## Mus musculus Endonuclease V (Endov) [Q8C9A2]

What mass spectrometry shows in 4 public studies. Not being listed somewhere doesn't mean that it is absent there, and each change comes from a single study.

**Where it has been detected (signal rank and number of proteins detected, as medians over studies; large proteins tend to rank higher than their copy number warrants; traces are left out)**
• thymus — no. 4400 of 8000 (1 study)

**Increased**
• activated vs naive [primary B cells from mouse lymph nodes]: quantified only in Activated control (n=3)

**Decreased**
• methyl beta-cyclodextrin (24 h) vs vehicle [membrane fraction of bone marrow cells from INR leukemic mice cultured ex vivo]: 1.6× (n=3)

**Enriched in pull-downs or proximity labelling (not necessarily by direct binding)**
• LysoTag lysosome IP vs mock IP, wild-type VPS35 [anti-HA pull-downs from immortalized mouse embryonic fibroblasts]: quantified only in WT lysosome IP (n=6)